# Polar metabolites in retina of overnight-fasted wild-type mice (negative-mode LC-MS)

Retinas were dissected from wild-type mice that had been fasted overnight and killed shortly after lights came on. Water-soluble metabolites were extracted and measured by untargeted reversed-phase LC-MS in negative ion mode, which favours acids and other anionic compounds. The wider study asks how starvation and the retina's daily phagocytic cycle shape eye metabolism and a local source of insulin.

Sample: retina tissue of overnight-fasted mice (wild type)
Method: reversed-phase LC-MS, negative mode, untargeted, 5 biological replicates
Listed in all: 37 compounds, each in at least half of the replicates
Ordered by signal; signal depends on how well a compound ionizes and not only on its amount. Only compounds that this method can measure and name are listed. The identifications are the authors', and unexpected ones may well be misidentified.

Taurine
Lactic acid
N-Acetylaspartic acid
Glutamic acid
Phosphoric acid
Aspartic acid
Succinic acid
Creatine
Pyroglutamic acid
Xanthine
Adenine
Glutamine
Hypoxanthine
Itaconic acid
3-Aminoisobutyric acid
Fumaric acid
Hydroxybutyric acid
2-Aminoadipic acid
Azelaic acid
Phosphoethanolamine
N-Acetylalanine
Glycerophosphate
Threonine
Pantothenic acid
Gluconic acid
2-Methylmaleic acid
Meglutol
Glucose
Dihydroorotic acid
Tryptophan
Glyceric acid
Ureidopropionic acid
Orotic acid
Maleic acid
DOPA
3-Hydroxybenzoic acid
Urocanic acid

Taurine and lactic acid lead by a wide margin. That fits a retina rich in photoreceptors, which hold high taurine and run strong aerobic glycolysis. N-acetylaspartic acid, glutamic acid and aspartic acid follow, consistent with neural tissue, and free glucose ranks low.